**Ixodes ricinus Uncharacterized protein (V5I185)**

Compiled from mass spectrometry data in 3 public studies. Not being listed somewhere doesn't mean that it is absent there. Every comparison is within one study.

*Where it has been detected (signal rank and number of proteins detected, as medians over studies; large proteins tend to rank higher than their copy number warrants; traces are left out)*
* midgut; no. 240 of 820 (3 studies, 190 to 440)

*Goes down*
* midgut of adult female Ixodes ricinus ticks | 3 days of feeding vs unfed | quantified only in Unfed (n=3)
* midgut of adult female Ixodes ricinus ticks | 5 days of feeding vs unfed | quantified only in Unfed (n=3)
* midgut of adult female Ixodes ricinus ticks | 11 days after detachment vs unfed | quantified only in Unfed (n=3)